Title: LOC100361907 (Cfh protein), Rattus norvegicus

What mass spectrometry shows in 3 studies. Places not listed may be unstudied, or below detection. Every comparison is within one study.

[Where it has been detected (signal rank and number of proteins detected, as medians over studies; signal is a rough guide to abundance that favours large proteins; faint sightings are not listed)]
- neurointermediate lobe of pituitary [#4100 of 6800 (1 study)]
- heart [#4500 of 6700 (1 study)]

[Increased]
- 4 h after 13.5 min ischemia-reperfusion vs early time point, without preconditioning [left ventricular myocardium of adult male Sprague-Dawley rats]: 2.4x (n=8)

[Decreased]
- ischemic preconditioning vs no preconditioning, 4 h after reperfusion from 13.5 min ischemia [left ventricular myocardium of adult male Sprague-Dawley rats]: 1.9x (n=8)